Hordeum vulgare A0A287E4A9 DNA helicase

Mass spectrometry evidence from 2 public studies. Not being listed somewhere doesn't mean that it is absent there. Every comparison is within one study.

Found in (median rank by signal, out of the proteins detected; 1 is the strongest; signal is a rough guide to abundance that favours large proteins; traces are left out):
* root tip [rank 350 of 3900 (1 study)]
* root [rank 1300 of 1900 (1 study)]

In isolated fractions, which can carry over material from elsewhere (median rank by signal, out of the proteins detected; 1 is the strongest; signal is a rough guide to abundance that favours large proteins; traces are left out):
* root tip, chromosomes [rank 680 of 3400 (1 study)]
* root tip, chromosome-depleted fraction [rank 850 of 4200 (1 study)]